## Staphylococcus aureus Threonine synthase (thrC) [A0A0H2XH24]

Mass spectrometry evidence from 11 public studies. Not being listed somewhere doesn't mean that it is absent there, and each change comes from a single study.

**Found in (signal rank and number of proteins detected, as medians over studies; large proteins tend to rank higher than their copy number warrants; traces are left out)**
cultured cells [no. 480 of 1400 (8 studies, middle half 420 to 620)]

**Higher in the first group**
Staphylococcus aureus Newman cells recovered from titanium discs after 24 h | nanopillar surface NW-850-5 vs smooth titanium control surface | 1.6-fold (n=3)
Staphylococcus aureus USA300 Lac (JE2) cells | 6 µM L15 (5 h) vs DMSO | 2.1-fold (n=4)
secreted proteins from Staphylococcus aureus USA300 LAC cultures grown in TSB | 16 h vs 3 h of growth | 2.2-fold (n=4)
Staphylococcus aureus JE2 (MRSA) cultures grown on agar | growth on bovine serum vs growth on BHI | 23-fold (n=5)
Staphylococcus aureus JE2 (MRSA) cultures grown on agar | growth in milk vs growth on BHI | 5.5-fold (n=5)

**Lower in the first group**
S. aureus Newman cultured in TSB | crizotinib (0.5x MIC, 2 h) vs untreated | 5.8-fold (n=3)
Staphylococcus aureus JE2 (MRSA) cultures grown on agar | growth in milk vs growth on bovine serum | 3.7-fold (n=5)

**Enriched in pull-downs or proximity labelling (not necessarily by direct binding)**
probe-labelled proteins enriched from live Staphylococcus aureus USA300 TnpdxS cells | PL3 probe enrichment vs DMSO, both with Staudinger ligation | 3.3-fold (n=3)